## G7P8V6 – Macaca fascicularis brain cDNA clone: QtrA-15949, similar to human RAB11B, member RAS oncogene family (RAB11B), mRNA, RefSeq: NM_004218.1, Macaca fascicularis

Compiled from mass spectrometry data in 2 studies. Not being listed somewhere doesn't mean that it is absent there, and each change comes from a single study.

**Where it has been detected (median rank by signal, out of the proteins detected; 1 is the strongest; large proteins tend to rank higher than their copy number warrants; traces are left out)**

- spinal cord; rank 560 of 5200 (1 study)
- cerebral cortex; rank 650 of 5300 (1 study)
- sperm; rank 600 of 1500 (1 study)